Protein abundance in uninfected African green monkey Vero E6 kidney cells (1 to 249 of 6499)

Vero E6 is an epithelial cell line from the kidney of an African green monkey, widely used to grow SARS-CoV-2. These cells were mock-infected and left untreated for 48 h, serving as the baseline in a study of the antiviral drug plitidepsin. Proteins were identified by matching to primate sequences, mostly human, because monkey entries are sparse.

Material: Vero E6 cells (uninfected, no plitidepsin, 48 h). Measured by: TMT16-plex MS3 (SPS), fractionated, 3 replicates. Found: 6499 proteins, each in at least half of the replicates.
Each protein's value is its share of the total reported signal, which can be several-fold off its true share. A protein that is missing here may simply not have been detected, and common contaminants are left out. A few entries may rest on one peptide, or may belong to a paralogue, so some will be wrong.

1. ENO1, Alpha-enolase; 1.6%
2. AHNAK, Neuroblast differentiation-associated protein AHNAK; 1.6%
3. H4C1, Histone H4; 1.2%
4. ANXA2, Annexin A2; 0.98%
5. PLEC, Plectin; 0.9%
6. MYH9, Myosin-9; 0.78%
7. AKR1B1, Aldo-keto reductase family 1 member B1; 0.65%
8. KRT18, Keratin, type I cytoskeletal 18; 0.54%
9. NCL, Nucleolin; 0.52%
10. PFN1, Profilin-1; 0.49%
11. FLNA, Filamin-A; 0.47%
12. HSPA8, Heat shock cognate 71 kDa protein; 0.47%
13. LMNA, Prelamin-A/C; 0.45%
14. S100A6, Protein S100-A6; 0.44%
15. HNRNPA2B1, Heterogeneous nuclear ribonucleoproteins A2/B1; 0.43%
16. NPM1, Nucleophosmin; 0.4%
17. ANXA4, Annexin A4; 0.4%
18. FLNC, Filamin-C; 0.39%
19. ATP5F1A, ATP synthase F(1) complex subunit alpha, mitochondrial; 0.38%
20. PGK1, Phosphoglycerate kinase 1; 0.38%
21. SPTAN1, Spectrin alpha chain, non-erythrocytic 1; 0.37%
22. XRCC6, X-ray repair cross-complementing protein 6; 0.36%
23. IQGAP1, Ras GTPase-activating-like protein IQGAP1; 0.35%
24. EEF2, Elongation factor 2; 0.35%
25. PDIA4, Protein disulfide-isomerase A4; 0.34%
26. SPTBN1, Spectrin beta chain, non-erythrocytic 1; 0.34%
27. CLTC, Clathrin heavy chain 1; 0.34%
28. DYNC1H1, Cytoplasmic dynein 1 heavy chain 1; 0.34%
29. PRKDC, DNA-dependent protein kinase catalytic subunit; 0.33%
30. HNRNPU, Heterogeneous nuclear ribonucleoprotein U; 0.32%
31. YWHAZ, 14-3-3 protein zeta/delta; 0.31%
32. RPS10, Small ribosomal subunit protein eS10; 0.3%
33. RPL23A, Large ribosomal subunit protein uL23; 0.29%
34. HSPA9, Stress-70 protein, mitochondrial; 0.29%
35. HSP90AB1, Heat shock protein HSP 90-beta from Macaca fascicularis; 0.28%
36. MDH2, Malate dehydrogenase, mitochondrial from Macaca fascicularis; 0.28%
37. ALDOA, Fructose-bisphosphate aldolase A; 0.27%
38. MAP4, Microtubule-associated protein 4; 0.26%
39. SYNE2, Nesprin-2; 0.26%
40. HSPA5, Endoplasmic reticulum chaperone BiP; 0.26%
41. FLNB, Filamin-B; 0.26%
42. PRDX1, Peroxiredoxin-1; 0.25%
43. PDIA3, Protein disulfide-isomerase A3 from Chlorocebus sabaeus; 0.25%
44. HADHA, Trifunctional enzyme subunit alpha, mitochondrial; 0.24%
45. ACTN4, Alpha-actinin-4; 0.23%
46. NONO, Non-POU domain-containing octamer-binding protein; 0.23%
47. HSP90AA1, Heat shock protein HSP 90-alpha; 0.23%
48. ACO2, Aconitate hydratase, mitochondrial; 0.22%
49. VCP, Transitional endoplasmic reticulum ATPase; 0.21%
50. FN1, Fibronectin; 0.21%
51. EEF1G, Elongation factor 1-gamma; 0.21%
52. ILF3, Interleukin enhancer-binding factor 3; 0.21%
53. EEF1A1, Elongation factor 1-alpha 1; 0.21%
54. ANXA1, Annexin A1; 0.2%
55. HNRNPD, Heterogeneous nuclear ribonucleoprotein D0; 0.2%
56. STAT1, Signal transducer and activator of transcription 1-alpha/beta; 0.19%
57. TLN1, Talin-1; 0.19%
58. HNRNPM, Heterogeneous nuclear ribonucleoprotein M; 0.19%
59. CALR, Calreticulin from Chlorocebus sabaeus; 0.19%
60. CFL1, Cofilin-1; 0.19%
61. ACLY, ATP-citrate synthase; 0.18%
62. LMNB1, Lamin-B1; 0.18%
63. RPL11, Large ribosomal subunit protein uL5; 0.18%
64. RPS3, Small ribosomal subunit protein uS3; 0.18%
65. HNRNPK, Heterogeneous nuclear ribonucleoprotein K from Macaca fascicularis; 0.18%
66. PRPF8, Pre-mRNA-processing-splicing factor 8; 0.17%
67. SERPINH1, Serpin H1; 0.17%
68. SF3B3, Splicing factor 3B subunit 3; 0.17%
69. RPL10A, Large ribosomal subunit protein uL1; 0.17%
70. GOT2, Aspartate aminotransferase, mitochondrial from Macaca fascicularis; 0.17%
71. PKM, Pyruvate kinase PKM; 0.16%
72. TPR, Nucleoprotein TPR; 0.16%
73. HSPB1, Heat shock protein beta-1; 0.16%
74. PARP1, Poly [ADP-ribose] polymerase 1; 0.16%
75. RPS3A, Small ribosomal subunit protein eS1; 0.16%
76. EZR, Ezrin; 0.16%
77. MYH10, Myosin-10; 0.16%
78. RPS2, Small ribosomal subunit protein uS5; 0.15%
79. IMMT, MICOS complex subunit MIC60; 0.15%
80. XRCC5, X-ray repair cross-complementing protein 5; 0.15%
81. H2AC7/H2AC14/H2AC12/…, Histone H2A type 1-D; 0.15%
82. PDCD6IP, Programmed cell death 6-interacting protein; 0.15%
83. NPEPPS, Puromycin-sensitive aminopeptidase; 0.14%
84. RPS25, Small ribosomal subunit protein eS25; 0.14%
85. DPYSL5, Dihydropyrimidinase-related protein 5; 0.14%
86. GTF2I, General transcription factor II-I; 0.14%
87. LRPPRC, Leucine-rich PPR motif-containing protein, mitochondrial; 0.14%
88. AHCY, Adenosylhomocysteinase from Macaca fascicularis; 0.14%
89. MACROH2A1, Core histone macro-H2A.1; 0.14%
90. SNRNP200, U5 small nuclear ribonucleoprotein 200 kDa helicase; 0.14%
91. RPS12, Small ribosomal subunit protein eS12; 0.14%
92. PSMD3, 26S proteasome non-ATPase regulatory subunit 3; 0.14%
93. RANBP1, Ran-specific GTPase-activating protein; 0.14%
94. TALDO1, Transaldolase; 0.14%
95. STMN1, Stathmin; 0.14%
96. HMGB1, High mobility group protein B1 from Callithrix jacchus; 0.14%
97. DHX9, ATP-dependent RNA helicase A; 0.13%
98. VCL, Vinculin; 0.13%
99. CANX, Calnexin from Pongo abelii; 0.13%
100. EIF3A, Eukaryotic translation initiation factor 3 subunit A; 0.13%
101. MSN, Moesin; 0.13%
102. KHSRP, Far upstream element-binding protein 2; 0.13%
103. SFPQ, Splicing factor, proline- and glutamine-rich; 0.12%
104. GPI, Glucose-6-phosphate isomerase from Macaca fascicularis; 0.12%
105. EPRS1, Bifunctional glutamate/proline--tRNA ligase; 0.12%
106. CCT8, T-complex protein 1 subunit theta from Macaca fascicularis; 0.12%
107. KTN1, Kinectin; 0.12%
108. YWHAE, 14-3-3 protein epsilon; 0.12%
109. HNRNPL, Heterogeneous nuclear ribonucleoprotein L; 0.12%
110. NUMA1, Nuclear mitotic apparatus protein 1; 0.12%
111. RPL12, Large ribosomal subunit protein uL11; 0.12%
112. DDX17, Probable ATP-dependent RNA helicase DDX17; 0.12%
113. NSF, Vesicle-fusing ATPase from Pongo abelii; 0.12%
114. PTBP1, Polypyrimidine tract-binding protein 1; 0.12%
115. HADHB, Trifunctional enzyme subunit beta, mitochondrial from Macaca fascicularis; 0.12%
116. ATP5F1B, ATP synthase F(1) complex subunit beta, mitochondrial; 0.12%
117. RRBP1, Ribosome-binding protein 1; 0.11%
118. RPL5, Large ribosomal subunit protein uL18; 0.11%
119. CCT2, T-complex protein 1 subunit beta; 0.11%
120. UBR4, E3 ubiquitin-protein ligase UBR4; 0.11%
121. COPA, Coatomer subunit alpha; 0.11%
122. GCN1, Stalled ribosome sensor GCN1; 0.11%
123. CAND1, Cullin-associated NEDD8-dissociated protein 1; 0.1%
124. SMC1A, Structural maintenance of chromosomes protein 1A; 0.1%
125. RPL18A, Large ribosomal subunit protein eL20; 0.1%
126. FH, Fumarate hydratase, mitochondrial; 0.1%
127. LGALS3, Galectin-3; 0.1%
128. LASP1, LIM and SH3 domain protein 1; 0.1%
129. HSPA4, Heat shock 70 kDa protein 4; 0.1%
130. LDHA, L-lactate dehydrogenase A chain from Macaca fascicularis; 0.1%
131. LRP1, Prolow-density lipoprotein receptor-related protein 1; 0.1%
132. PPIA, Peptidyl-prolyl cis-trans isomerase A from Chlorocebus sabaeus; 0.1%
133. RPS4X, Small ribosomal subunit protein eS4 from Chlorocebus sabaeus; 0.1%
134. RAN, GTP-binding nuclear protein Ran; 0.1%
135. RPL7A, Large ribosomal subunit protein eL8; 0.1%
136. UGDH, UDP-glucose 6-dehydrogenase; 0.1%
137. TPT1, Translationally-controlled tumor protein; 0.1%
138. PHB2, Prohibitin-2; 0.099%
139. RPS6, Small ribosomal subunit protein eS6; 0.099%
140. CCT5, T-complex protein 1 subunit epsilon; 0.099%
141. CCT4, T-complex protein 1 subunit delta; 0.098%
142. DST, Dystonin; 0.098%
143. RBMX, RNA-binding motif protein, X chromosome; 0.098%
144. SND1, Staphylococcal nuclease domain-containing protein 1 from Pongo abelii; 0.097%
145. PSIP1, PC4 and SFRS1-interacting protein; 0.095%
146. SF3B2, Splicing factor 3B subunit 2; 0.095%
147. HSPD1, 60 kDa heat shock protein, mitochondrial; 0.094%
148. TUFM, Elongation factor Tu, mitochondrial; 0.094%
149. MATR3, Matrin-3; 0.094%
150. RPL23, Large ribosomal subunit protein uL14; 0.094%
151. SMC3, Structural maintenance of chromosomes protein 3; 0.094%
152. CORO1C, Coronin-1C; 0.094%
153. PGAM1, Phosphoglycerate mutase 1; 0.093%
154. PDCD11, Protein RRP5 homolog; 0.093%
155. CTNNA1, Catenin alpha-1; 0.092%
156. G6PD, Glucose-6-phosphate 1-dehydrogenase; 0.092%
157. ANXA6, Annexin A6; 0.092%
158. PSMD1, 26S proteasome non-ATPase regulatory subunit 1 from Pongo abelii; 0.091%
159. MYOF, Myoferlin; 0.09%
160. RPL15, Large ribosomal subunit protein eL15; 0.09%
161. TAGLN2, Transgelin-2; 0.09%
162. PGD, 6-phosphogluconate dehydrogenase, decarboxylating; 0.09%
163. RPL3, Large ribosomal subunit protein uL3; 0.09%
164. HNRNPUL2, Heterogeneous nuclear ribonucleoprotein U-like protein 2; 0.089%
165. TGM2, Protein-glutamine gamma-glutamyltransferase 2; 0.089%
166. ITGAV, Integrin alpha-V; 0.089%
167. CS, Citrate synthase, mitochondrial from Macaca fascicularis; 0.089%
168. SUMO2, Small ubiquitin-related modifier 2; 0.089%
169. HNRNPA3, Heterogeneous nuclear ribonucleoprotein A3; 0.088%
170. MAP1B, Microtubule-associated protein 1B; 0.087%
171. DDB1, DNA damage-binding protein 1 from Chlorocebus sabaeus; 0.087%
172. CKAP4, Cytoskeleton-associated protein 4; 0.087%
173. PA2G4, Proliferation-associated protein 2G4; 0.086%
174. MACF1, Microtubule-actin cross-linking factor 1, isoforms 1/2/3/4/5; 0.086%
175. SUB1, Activated RNA polymerase II transcriptional coactivator p15; 0.086%
176. TRIM28, Transcription intermediary factor 1-beta; 0.086%
177. XPO1, Exportin-1; 0.086%
178. ELAVL1, ELAV-like protein 1; 0.085%
179. PSMA1, Proteasome subunit alpha type-1; 0.085%
180. PPIB, Peptidyl-prolyl cis-trans isomerase B; 0.085%
181. RPS11, Small ribosomal subunit protein uS17; 0.084%
182. ALDH1A1, Aldehyde dehydrogenase 1A1; 0.084%
183. WDR1, WD repeat-containing protein 1; 0.084%
184. CCT7, T-complex protein 1 subunit eta; 0.083%
185. LONP1, Lon protease homolog, mitochondrial; 0.083%
186. RPS17, Small ribosomal subunit protein eS17; 0.083%
187. TOP1, DNA topoisomerase 1 from Chlorocebus sabaeus; 0.083%
188. PSMD11, 26S proteasome non-ATPase regulatory subunit 11; 0.082%
189. SMC2, Structural maintenance of chromosomes protein 2; 0.082%
190. CSE1L, Exportin-2; 0.082%
191. SEPTIN7, Septin-7; 0.082%
192. FBL, rRNA 2'-O-methyltransferase fibrillarin; 0.081%
193. PPL, Periplakin; 0.081%
194. DDX3X, ATP-dependent RNA helicase DDX3X; 0.081%
195. PSMC1, 26S proteasome regulatory subunit 4; 0.081%
196. AHNAK2, Protein AHNAK2; 0.08%
197. PCNA, Proliferating cell nuclear antigen; 0.08%
198. DYNLL1, Dynein light chain 1, cytoplasmic; 0.079%
199. SF3B1, Splicing factor 3B subunit 1; 0.079%
200. RPL8, Large ribosomal subunit protein uL2; 0.079%
201. RPN1, Dolichyl-diphosphooligosaccharide--protein glycosyltransferase subunit 1 from Macaca fascicularis; 0.079%
202. NUDC, Nuclear migration protein nudC; 0.078%
203. GART, Trifunctional purine biosynthetic protein adenosine-3; 0.078%
204. PRDX5, Peroxiredoxin-5, mitochondrial from Chlorocebus sabaeus; 0.077%
205. PSME1, Proteasome activator complex subunit 1; 0.077%
206. SUPT16H, FACT complex subunit SPT16; 0.077%
207. PSMD2, 26S proteasome non-ATPase regulatory subunit 2; 0.077%
208. DDX5, Probable ATP-dependent RNA helicase DDX5; 0.076%
209. SNRNP70, U1 small nuclear ribonucleoprotein 70 kDa; 0.076%
210. IDH2, Isocitrate dehydrogenase [NADP], mitochondrial from Macaca fascicularis; 0.075%
211. CAD, Multifunctional protein CAD; 0.075%
212. HNRNPH1, Heterogeneous nuclear ribonucleoprotein H; 0.075%
213. PRPF6, Pre-mRNA-processing factor 6; 0.075%
214. PHGDH, D-3-phosphoglycerate dehydrogenase; 0.075%
215. HSPA1A/HSPA1B, Heat shock 70 kDa protein 1A; 0.075%
216. GPC4, Glypican-4; 0.075%
217. CTTN, Src substrate cortactin; 0.075%
218. GFPT1, Glutamine--fructose-6-phosphate aminotransferase [isomerizing] 1; 0.075%
219. HSPE1, 10 kDa heat shock protein, mitochondrial; 0.074%
220. VARS1, Valine--tRNA ligase; 0.073%
221. RPS24, Small ribosomal subunit protein eS24 from Pongo abelii; 0.073%
222. UBA2, SUMO-activating enzyme subunit 2; 0.072%
223. PABPC1, Polyadenylate-binding protein 1; 0.072%
224. GLUD1, Glutamate dehydrogenase 1, mitochondrial; 0.072%
225. ETFB, Electron transfer flavoprotein subunit beta; 0.072%
226. RPSA, Small ribosomal subunit protein uS2 from Chlorocebus sabaeus; 0.072%
227. HNRNPC, Heterogeneous nuclear ribonucleoproteins C1/C2; 0.071%
228. MDH1, Malate dehydrogenase, cytoplasmic; 0.071%
229. RAB5C, Ras-related protein Rab-5C; 0.071%
230. IDE, Insulin-degrading enzyme; 0.071%
231. CAPNS1, Calpain small subunit 1; 0.07%
232. DHX15, ATP-dependent RNA helicase DHX15; 0.07%
233. H2AZ1/H2AZ2, Histone H2A.Z; 0.07%
234. PYGB, Glycogen phosphorylase, brain form; 0.07%
235. ACAA2, 3-ketoacyl-CoA thiolase, mitochondrial from Pongo abelii; 0.07%
236. CCAR2, Cell cycle and apoptosis regulator protein 2 from Pongo abelii; 0.069%
237. VDAC1, Non-selective voltage-gated ion channel VDAC1; 0.069%
238. SEC31A, Protein transport protein Sec31A; 0.069%
239. RNF213, E3 ubiquitin-protein ligase RNF213; 0.069%
240. ME2, NAD-dependent malic enzyme, mitochondrial; 0.069%
241. MYL6, Myosin light polypeptide 6; 0.069%
242. TOP2B, DNA topoisomerase 2-beta; 0.069%
243. BDH2, Dehydrogenase/reductase SDR family member 6; 0.069%
244. MCM3, DNA replication licensing factor MCM3 from Pongo abelii; 0.069%
245. RARS1, Arginine--tRNA ligase, cytoplasmic; 0.068%
246. SUCLG2, Succinate--CoA ligase [GDP-forming] subunit beta, mitochondrial; 0.068%
247. RPL30, Large ribosomal subunit protein eL30; 0.068%
248. P4HA1, Prolyl 4-hydroxylase subunit alpha-1; 0.068%
249. UBA1, Ubiquitin-like modifier-activating enzyme 1; 0.068%

Glycolytic enzymes (ENO1, PGK1, ALDOA), large cytoskeletal scaffolds (AHNAK, plectin, filamins, spectrins, MYH9) and chaperones (HSPA8, HSP90, BiP) rank near the top, as expected for a cultured cell line. Keratin 18 and annexins A2 and A4 reflect the epithelial origin of the cells.